# ubiH, 2-octaprenyl-6-methoxyphenol hydroxylase, FAD/NAD(P)-binding protein, Cupriavidus metallidurans

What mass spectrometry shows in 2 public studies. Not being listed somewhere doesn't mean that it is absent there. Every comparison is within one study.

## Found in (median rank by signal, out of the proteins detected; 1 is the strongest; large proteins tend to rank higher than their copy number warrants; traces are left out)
  cultured cells [rank 680 of 1900 (2 studies, 640 to 720)]

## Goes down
  copper (24 h) vs untreated [Cupriavidus metallidurans CH34 cells in mineral water]: 2.3-fold (n=3)
  copper ions (4 days) vs untreated [Cupriavidus metallidurans CH34 cells in mineral water]: 2.5-fold (n=3)